**Cavia porcellus Ddt – Uncharacterized protein**

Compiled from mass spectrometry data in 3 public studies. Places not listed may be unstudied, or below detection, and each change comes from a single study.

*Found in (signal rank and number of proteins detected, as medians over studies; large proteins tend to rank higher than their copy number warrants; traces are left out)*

- cochlea [rank 560 of 1300 (1 study)]
- sclera [rank 1700 of 6100 (1 study)]
- choroid [rank 2100 of 6700 (1 study)]
- retina [rank 2200 of 6600 (1 study)]

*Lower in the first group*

- aortic constriction plus isoproterenol heart failure vs sham control — left ventricle free wall of guinea pig hearts — 1.6× (n=4)